**Streptomyces coelicolor trpS2 (Tryptophan--tRNA ligase 2)**

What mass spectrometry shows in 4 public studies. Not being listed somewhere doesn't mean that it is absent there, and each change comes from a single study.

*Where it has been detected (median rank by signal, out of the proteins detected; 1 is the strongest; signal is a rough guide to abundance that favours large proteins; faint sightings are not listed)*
- cultured cells — #380 of 1900 (4 studies, 340 to 600)

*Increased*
- Streptomyces coelicolor colonies grown on SFM agar; strain 2H1I vs wild type: 1.7-fold (n=3)

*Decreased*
- mycelium of Streptomyces coelicolor M1152 from batch fermentations vs mycelium of Streptomyces coelicolor M145 from batch fermentations; M1152 vs M145 at 33 h after inoculation: 1.5-fold (n=3)